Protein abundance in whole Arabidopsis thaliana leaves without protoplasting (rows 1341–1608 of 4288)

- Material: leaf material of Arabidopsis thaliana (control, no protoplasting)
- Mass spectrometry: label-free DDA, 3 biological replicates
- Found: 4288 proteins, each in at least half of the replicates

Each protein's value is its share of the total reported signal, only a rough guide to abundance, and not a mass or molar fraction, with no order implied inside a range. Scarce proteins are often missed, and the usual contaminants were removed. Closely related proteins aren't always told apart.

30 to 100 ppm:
- Acetate/butyrate--CoA ligase AAE7, peroxisomal (AAE7) [Q8VZF1]
- ABC transporter F family member 1 (ABCF1) [Q9FJH6]
- ABC transporter F family member 4 (ABCF4) [Q9M1H3]
- Adenosine kinase 2 (ADK2) [Q9LZG0]
- ATPase 9, plasma membrane-type (AHA9) [Q42556]
- AIG2-like protein B (AIG2LB) [Q9FIX1]
- Actin-interacting protein 1-2 (AIP1-2) [Q9LV35]
- Bifunctional aspartokinase/homoserine dehydrogenase 1, chloroplastic (AKHSDH1) [Q9SA18]
- Bifunctional aspartokinase/homoserine dehydrogenase 2, chloroplastic (AKHSDH2) [O81852]
- Ankyrin repeat domain-containing protein 2B (AKR2B) [Q29Q26]
- Aldehyde dehydrogenase family 2 member C4 (ALDH2C4) [Q56YU0]
- Metacaspase-4 (AMC4) [O64517]
- Allene oxide cyclase 4, chloroplastic (AOC4) [Q93ZC5]
- Amidophosphoribosyltransferase 2, chloroplastic (ASE2) [Q9STG9]
- transcription regulators (At1g02080) [AT1G02080]
- ubiquitin-associated (UBA)/TS-N domain-containing protein (At1g04850) [AT1G04850]
- Protein of unknown function, DUF538 (At1g09310) [AT1G09310]
- Nucleic acid-binding, OB-fold-like protein (At1g12800) [AT1G12800]
- Probable splicing factor 3A subunit 1 (At1g14650) [Q8RXF1]
- NADH dehydrogenase [ubiquinone] iron-sulfur protein 8-B, mitochondrial (At1g16700) [Q9FX83]
- Alba DNA/RNA-binding protein (AT1G20220.1)
- Phosphoenolpyruvate carboxylase family protein (At1g21440) [AT1G21440]
- Class-II DAHP synthetase family protein (At1g22410) [AT1G22410]
- glycine-rich protein (At1g27090) [AT1G27090]
- Probable eukaryotic translation initiation factor 5-1 (At1g36730) [Q9C8F1]
- expressed protein localized to the inner membrane of the chloroplast. (At1g42960) [AT1G42960]
- Peptidase M20/M25/M40 family protein (At1g44820) [AT1G44820]
- ATP synthase subunit epsilon, mitochondrial (At1g51650) [Q96253]
- Ubiquitin-conjugating enzyme family protein (At1g51730) [AT1G51730]
- Coatomer subunit beta'-2 (At1g52360) [Q9C827]
- unknown protein (At1g63310) [AT1G63310]
- GMP synthase (glutamine-hydrolyzing), putative / glutamine amidotransferase, putative (At1g63660) [AT1G63660]
- Phenylalanine--tRNA ligase beta subunit, cytoplasmic (At1g72550) [Q9SGE9]
- P-loop containing nucleoside triphosphate hydrolases superfamily protein (At1g73110) [AT1G73110]
- Pollen Ole e 1 allergen and extensin family protein (At1g78040) [AT1G78040]
- Methylthioribose-1-phosphate isomerase (At2g05830) [Q9ZUG4]
- Zinc finger CCCH domain-containing protein 21 (At2g20280) [Q9SK74]
- SMAD/FHA domain-containing protein (At2g21530) [AT2G21530]
- unknown protein (At2g31490) [AT2G31490]
- alpha/beta-Hydrolases superfamily protein (At2g32520) [AT2G32520]
- NAD(P)-binding Rossmann-fold superfamily protein (At2g33590) [AT2G33590]
- Uncharacterized protein At2g34460, chloroplastic (At2g34460) [Q8H124]
- Tetratricopeptide repeat (TPR)-like superfamily protein (At2g37400) [AT2G37400]
- Eukaryotic translation initiation factor 2 subunit alpha homolog (At2g40290) [Q9SIZ2]
- unknown protein (At2g43945) [AT2G43945]
- FUNCTIONS IN: molecular_function unknown (At2g44640) [AT2G44640]
- Histidine--tRNA ligase, cytoplasmic (At3g02760) [F4IYF8]
- Defensin-like protein 205 (At3g05730) [Q9M9M3]
- NADH dehydrogenase [ubiquinone] 1 alpha subcomplex subunit 6 (At3g12260) [Q9LHI0]
- Small ribosomal subunit protein mS79 (rPPR3b) (At3g13160) [Q9LK57]
- Transducin/WD40 repeat-like superfamily protein (At3g15610) [AT3G15610]
- Melibiase family protein (At3g26380) [AT3G26380]
- Nascent polypeptide-associated complex subunit alpha-like protein 2 (At3g49470) [Q94JX9]
- Transducin/WD40 repeat-like superfamily protein (AT3G50590.1)
- dentin sialophosphoprotein-related (At3g54760) [AT3G54760]
- Cystathionine beta-lyase, chloroplastic (At3g57050) [P53780]
- Phenylalanine--tRNA ligase, chloroplastic/mitochondrial (At3g58140) [Q94K73]
- RNA-binding (RRM/RBD/RNP motifs) family protein (At4g09040) [AT4G09040]
- Phosphoenolpyruvate carboxylase family protein (AT4G10750.1)
- Uncharacterized protein At4g13200, chloroplastic (At4g13200) [Q8LDV3]
- Uncharacterized protein At4g15545 (At4g15545) [Q93W28]
- AT4G17100.1
- Probable protein phosphatase 2C 58 (At4g28400) [Q93YW5]
- HAD superfamily, subfamily IIIB acid phosphatase (At4g29270) [AT4G29270]
- Glucan endo-1,3-beta-glucosidase 5 (At4g31140) [Q9M088]
- Glucan endo-1,3-beta-glucosidase 7 (At4g34480) [Q9M069]
- Acetamidase/Formamidase family protein (At4g37550) [AT4G37550]
- DNAJ heat shock N-terminal domain-containing protein (At4g39150) [AT4G39150]
- Thioredoxin family protein (AT5G03880.1)
- Heparanase-like protein 1 (At5g07830) [Q9FF10]
- unknown protein (AT5G08060.1)
- unknown protein (AT5G08540.1)
- Isocitrate dehydrogenase [NADP], chloroplastic/mitochondrial (At5g14590) [Q8LPJ5]
- Probable inactive receptor kinase At5g16590 (At5g16590) [Q9FMD7]
- unknown protein (AT5G16660.1)
- phosphoglucosamine mutase family protein (At5g17530) [AT5G17530]
- Ribosomal protein L7Ae/L30e/S12e/Gadd45 family protein (At5g20160) [AT5G20160]
- LOCATED IN: mitochondrion, chloroplast thylakoid membrane, chloroplast, plastid, chloroplast envelope (At5g23890) [AT5G23890]
- Nucleic acid-binding, OB-fold-like protein (At5g35680) [AT5G35680]
- Probable mitochondrial saccharopine dehydrogenase-like oxidoreductase At5g39410 (At5g39410) [Q8LGI2]
- Haloacid dehalogenase-like hydrolase (HAD) superfamily protein (At5g45170) [AT5G45170]
- CAP (Cysteine-rich secretory proteins, Antigen 5, and Pathogenesis-related 1 protein) superfamily protein (At5g66590) [AT5G66590]
- Glycerol-3-phosphate acyltransferase, chloroplastic (ATS1) [Q43307]
- Serine/threonine-protein phosphatase BSL1 (BSL1) [Q8L7U5]
- Basic transcription factor 3 (BTF3) [Q9SMW7]
- Signal recognition particle 43 kDa protein, chloroplastic (CAO) [O22265]
- DUF21 domain-containing protein At4g14240 (CBSDUF1) [Q67XQ0]
- Clathrin heavy chain 1 (CHC1) [Q0WNJ6]
- ISWI chromatin-remodeling complex ATPase CHR11 (CHR11) [Q8RWY3]
- COP1-interactive protein 1 (CIP1) [F4JZY1]
- Clathrin light chain 2 (CLC2) [O04209]
- Protein CLMP1 (CLMP1) [O48802]
- N-carbamoylputrescine amidase (CPA) [Q8VYF5]
- Protein CELLULOSE SYNTHASE INTERACTIVE 1 (CSI1) [F4IIM1]
- COP9 signalosome complex subunit 2 (CSN2) [Q8W207]
- Cold shock protein 2 (CSP2) [Q41188]
- Citrate synthase 2, peroxisomal (CSY2) [Q9LXS6]
- Probable carboxylesterase 12 (CXE12) [Q9SMN0]
- Cytochrome c1 2, heme protein, mitochondrial (CYC1-2) [Q9FKS5]
- Fructose-1,6-bisphosphatase, cytosolic (CYFBP) [Q9MA79]
- Peptidyl-prolyl cis-trans isomerase CYP20-1 (CYP20-1) [Q9SP02]
- Mannose-1-phosphate guanylyltransferase 1 (CYT1) [O22287]
- Cytochrome B5 isoform D (CYTB5-D) [Q9ZWT2]
- 4-hydroxy-tetrahydrodipicolinate reductase 2, chloroplastic (DAPB2) [Q8LB01]
- Remorin (DBP) [O80837]
- Protein decapping 5 (DCP5) [Q9C658]
- DNA damage-binding protein 1a (DDB1A) [Q9M0V3]
- Protease Do-like 2, chloroplastic (DEGP2) [O82261]
- Delta(24)-sterol reductase (DIM) [Q39085]
- Protein DJ-1 homolog B (DJ1B) [Q9MAH3]
- DJ-1 protein homolog E (DJ1E) [Q9ZV19]
- Chaperone protein dnaJ A6, chloroplastic (DJA6) [Q9SJZ7]
- Developmentally-regulated G-protein 1 (DRG1) [Q9LQK0]
- Dynamin-related protein 3B (DRP3B) [Q8LFT2]
- Mannosylglycoprotein endo-beta-mannosidase (EBM) [Q75W54]
- YTH domain-containing protein ECT2 (ECT2) [Q9LJE5]
- Protein EDS1 (EDS1) [Q9SU72]
- Eukaryotic translation initiation factor isoform 4E (EIF(ISO)4E) [O04663]
- Eukaryotic translation initiation factor 2 subunit beta (EIF2B) [Q41969]
- Bifunctional 3-dehydroquinate dehydratase/shikimate dehydrogenase, chloroplastic (EMB3004) [Q9SQT8]
- Enolase 1, chloroplastic (ENO1) [Q9C9C4]
- Early nodulin-like protein 14 (ENODL14) [Q9SK27]
- Pre-mRNA-splicing factor ATP-dependent RNA helicase DEAH1 (ESP3) [Q8VY00]
- Expansin-A10 (EXPA10) [Q9LDR9]
- Berberine bridge enzyme-like 22 (FAD-OXR) [Q9SUC6]
- Fasciclin-like arabinogalactan protein 18 (FLA18) [Q93W32]
- Fasciclin-like arabinogalactan protein 2 (FLA2) [Q9SU13]
- Clustered mitochondria protein (FMT) [F4J5S1]
- Flowering time control protein FPA (FPA) [Q8LPQ9]
- NAD(P)H dehydrogenase (quinone) FQR1 (FQR1) [Q9LSQ5]
- ATP-dependent zinc metalloprotease FTSH 1, chloroplastic (FTSH1) [Q39102]
- ATP-dependent zinc metalloprotease FTSH 3, mitochondrial (FTSH3) [Q84WU8]
- Cell division protein FtsZ homolog 1, chloroplastic (FTSZ1) [Q42545]
- Cell division protein FtsZ homolog 2-1, chloroplastic (FTSZ2-1) [O82533]
- UDP-glucuronate 4-epimerase 6 (GAE6) [Q9LIS3]
- Gamma carbonic anhydrase 3, mitochondrial (GAMMACA3) [Q94AU7]
- GDP-L-fucose synthase 1 (GER1) [O49213]
- Germin-like protein subfamily 1 member 18 (GLP2A) [P92999]
- 14-3-3-like protein GF14 upsilon (GRF5) [P42645]
- Monothiol glutaredoxin-S17 (GRXS17) [Q9ZPH2]
- Glutathione synthetase, chloroplastic (GSH2) [P46416]
- Glutathione S-transferase T1 (GSTT1) [Q9ZRT5]
- Histone deacetylase HDT2 (HDT2) [Q56WH4]
- Delta-aminolevulinic acid dehydratase 1, chloroplastic (HEMB1) [Q9SFH9]
- Hypersensitive-induced response protein 3 (HIR3) [Q9SRH6]
- ERAD-associated E3 ubiquitin-protein ligase component HRD3A (HRD3A) [Q9LM25]
- Heat shock factor-binding protein (HSBP) [Q8GW48]
- Isocitrate dehydrogenase [NAD] regulatory subunit 2, mitochondrial (IDH2) [P93032]
- 2-isopropylmalate synthase 2, chloroplastic (IPMS2) [Q9C550]
- 4-hydroxy-3-methylbut-2-en-1-yl diphosphate synthase (ferredoxin), chloroplastic (ISPG) [F4K0E8]
- Inositol-tetrakisphosphate 1-kinase 1 (ITPK1) [Q9SBA5]
- 3-ketoacyl-CoA thiolase 5, peroxisomal (KAT5) [Q570C8]
- Leucine aminopeptidase 2, chloroplastic (LAP2) [Q944P7]
- Probable leucine-rich repeat receptor-like serine/threonine-protein kinase At3g14840 (LRR-RLK) [C0LGN2]
- Methylthioalkylmalate synthase 1, chloroplastic (MAM1) [Q9FG67]
- Methionine aminopeptidase 1B, chloroplastic (MAP1B) [Q9FV52]
- Microtubule-associated protein 70-2 (MAP70.2) [Q8L7S4]
- Methyl-CpG-binding domain-containing protein 10 (MBD10) [Q9XI36]
- Methylcrotonoyl-CoA carboxylase beta chain, mitochondrial (MCCB) [Q9LDD8]
- Monodehydroascorbate reductase 2 (MDAR2) [Q93WJ8]
- NADH dehydrogenase [ubiquinone] 1 alpha subcomplex subunit 13-A (MEE4) [Q8RWA7]
- Methylesterase 2 (MES2) [O80476]
- MICOS complex subunit MIC60, mitochondrial (MIC60) [Q9ASV5]
- Mannosyl-oligosaccharide 1,2-alpha-mannosidase MNS3 (MNS3) [Q93Y37]
- Multiple organellar RNA editing factor 8, chloroplastic/mitochondrial (MORF8) [Q9LKA5]
- Mitogen-activated protein kinase 4 (MPK4) [Q39024]
- Histone-binding protein MSI1 (MSI1) [O22467]
- WD-40 repeat-containing protein MSI4 (MSI4) [O22607]
- WD-40 repeat-containing protein MSI5 (MSI5) [Q9SU78]
- Alpha-N-acetylglucosaminidase (NAGLU) [Q9FNA3]
- Nucleosome assembly protein 1;1 (NAP1;1) [Q9SZI2]
- NDR1/HIN1-like protein 1 (NHL1) [Q9SRN0]
- Dolichyl-diphosphooligosaccharide--protein glycosyltransferase subunit 1B (OST1B) [Q9ZUA0]
- Ornithine transcarbamylase, chloroplastic (OTC) [O50039]
- NADP-dependent alkenal double bond reductase P2 (P2) [Q39173]
- Proteasome subunit alpha type-6-B (PAA2) [O81147]
- Phenylalanine ammonia-lyase 1 (PAL1) [P35510]
- Probable inactive purple acid phosphatase 1 (PAP1) [Q9LMX4]
- Probable plastid-lipid-associated protein 12, chloroplastic (PAP12) [Q8LAP6]
- Bifunctional aspartate aminotransferase and glutamate/aspartate-prephenate aminotransferase (PAT) [Q9SIE1]
- Proteasome subunit beta type-7-A (PBB1) [O23710]
- Proteasome subunit beta type-3-A (PBC1) [Q9XI05]
- Proteasome subunit beta type-2-A (PBD1) [O23714]
- Proliferating cell nuclear antigen 2 (PCNA2) [Q9ZW35]
- Glutathione gamma-glutamylcysteinyltransferase 1 (PCS1) [Q9S7Z3]
- Protein disulfide isomerase-like 1-6 (PDIL1-6) [Q66GQ3]
- Protein disulfide-isomerase 5-2 (PDIL5-2) [Q94F09]
- Sister chromatid cohesion protein PDS5 homolog C (PDS5C) [Q8GUP3]
- Pyrophosphate--fructose 6-phosphate 1-phosphotransferase subunit beta 1 (PFP-BETA1) [Q8W4M5]
- 6-phosphogluconate dehydrogenase, decarboxylating 3, chloroplastic (PGD3) [Q9FFR3]
- Prohibitin-1, mitochondrial (PHB1) [O49460]
- Phototropin-1 (PHOT1) [O48963]
- Phototropin-2 (PHOT2) [P93025]
- Soluble inorganic pyrophosphatase 2 (PPA2) [P21216]
- Profilin-1 (PRF1) [Q42449]
- Pyrroline-5-carboxylate reductase (PROC1) [P54904]
- Pre-mRNA-processing factor 19 homolog 1 (PRP19A) [Q94BR4]
- Proline-rich protein 4 (PRP4) [Q9T0I5]
- Ribose-phosphate pyrophosphokinase 5, chloroplastic (PRS5) [O64888]
- Photosystem I reaction center subunit V, chloroplastic (PSAG) [Q9S7N7]
- Abscisic acid receptor PYR1 (PYR1) [O49686]
- Nicotinate-nucleotide pyrophosphorylase [carboxylating], chloroplastic (QPT) [Q9ZU32]
- Dehydrin Rab18 (RAB18) [P30185]
- Ras-related protein RABA1c (RABA1C) [Q9FK68]
- Ras-related protein RABG2 (RABG2) [Q9SJ11]
- Small ribosomal subunit protein RACK1x (RACK1C) [Q9LV28]
- Ubiquitin receptor RAD23c (RAD23C) [Q84L31]
- Ran-binding protein 1 homolog a (RANBP1A) [Q9LMK7]
- Polyadenylate-binding protein RBP45B (RBP45B) [Q9SAB3]
- Ferredoxin--NADP reductase, root isozyme 1, chloroplastic (RFNR1) [Q9M0V6]
- UDP-arabinopyranose mutase 2 (RGP2) [Q9LFW1]
- Probable UDP-arabinopyranose mutase 5 (RGP5) [Q9FFD2]
- DEAD-box ATP-dependent RNA helicase 53, mitochondrial (RH53) [Q9LUW5]
- Protein ROOT HAIR DEFECTIVE 3 (RHD3) [P93042]
- Ribonuclease J (RNJ) [Q84W56]
- Large ribosomal subunit protein uL13y (RPL13AB) [Q9LRX8]
- Large ribosomal subunit protein eL13x (RPL13D) [Q9FF90]
- Large ribosomal subunit protein bL17c (RPL17) [Q9M385]
- Large ribosomal subunit protein uL29c (RPL29) [Q9FJP3]
- Large ribosomal subunit protein eL30y (RPL30B) [Q8VZ19]
- Large ribosomal subunit protein eL42z/eL42y (RPL36AA) [O23290]
- Large ribosomal subunit protein uL18z (RPL5A) [Q8LBI1]
- 26S proteasome non-ATPase regulatory subunit 8 homolog A (RPN12A) [Q9SGW3]
- Small ribosomal subunit protein uS19c (rps19) [P56808]
- Small ribosomal subunit protein uS3x (RPS3C) [Q9FJA6]
- Serine/arginine-rich splicing factor RSZ22 (RSZ22) [O81126]
- Selenium-binding protein 1 (SBP1) [O23264]
- Subtilisin-like protease SBT2.1 (SBT2.1) [Q9SA75]
- Subtilisin-like protease SBT2.2 (SBT2.2) [Q9SUN6]
- Glycerol-3-phosphate dehydrogenase SDP6, mitochondrial (SDP6) [Q9SS48]
- Protein transport protein SEC13 homolog B (SEC13B) [O64740]
- Galactolipid galactosyltransferase SFR2, chloroplastic (SFR2) [Q93Y07]
- Small nuclear ribonucleoprotein SmD3b (SMD3B) [Q9LM92]
- Sorting nexin 1 (SNX1) [Q9FG38]
- Serine/arginine-rich splicing factor SR34A (SR34A) [A2RVS6]
- Serine/threonine-protein kinase SRK2B (SRK2B) [Q9C958]
- Starch synthase 1, chloroplastic/amyloplastic (SS1) [Q9FNF2]
- 3-isopropylmalate dehydratase small subunit 1 (SSU1) [Q9ZW85]
- Rhodanese-like domain-containing protein 9, chloroplastic (STR9) [O48529]
- SufE-like protein 1, chloroplastic/mitochondrial (SUFE1) [Q84W65]
- Sucrose synthase 5 (SUS5) [F4K5W8]
- Protein trichome birefringence-like 40 (TBL40) [Q67XC4]
- Protein TIC 22, chloroplastic (TIC22) [Q9SZB2]
- Protein TIC 55, chloroplastic (TIC55) [Q9SK50]
- Protein TIC 56, chloroplastic (TIC56) [Q7Y1W1]
- Protein TIC 62, chloroplastic (TIC62) [Q8H0U5]
- TOM1-like protein 1 (TOL1) [Q9LFL3]
- Mitochondrial import receptor subunit TOM20-2 (TOM20-2) [P82873]
- Mitochondrial import receptor subunit TOM40-1 (TOM40-1) [Q9LHE5]
- Thioredoxin M2, chloroplastic (TRXM2) [Q9SEU8]
- Tryptophan synthase alpha chain, chloroplastic (TSA1) [Q42529]
- Ubiquitin-conjugating enzyme E2 36 (UBC36) [Q9FZ48]
- UDP-glucose 6-dehydrogenase 2 (UGD2) [Q9LIA8]
- Bifunctional UDP-glucose 4-epimerase and UDP-xylose 4-epimerase 1 (UGE1) [Q42605]
- UDP-glucose 4-epimerase 2 (UGE2) [Q9T0A7]
- Regulator of nonsense transcripts 1 homolog (UPF1) [Q9FJR0]
- Ultraviolet-B receptor UVR8 (UVR8) [Q9FN03]
- UDP-glucuronic acid decarboxylase 6 (UXS6) [Q9ZV36]
- Protein VAC14 homolog (VAC14) [Q9ZU97]
- Violaxanthin de-epoxidase, chloroplastic (VDE1) [Q39249]
- V-type proton ATPase subunit B2 (VHA-B2) [Q9SZN1]
- Villin-4 (VLN4) [O65570]
- Vacuolar protein sorting-associated protein 29 (VPS29) [Q9STT2]
- Xylulose kinase 2 (XK2) [Q949W8]
- DNA repair protein XRCC4 (XRCC4) [Q682V0]
- Xyloglucan endotransglucosylase/hydrolase protein 31 (XTH31) [P93046]
- Protein YCF54, chloroplastic (YCF54) [Q9LVM3]
- Zeaxanthin epoxidase, chloroplastic (ZEP) [Q9FGC7]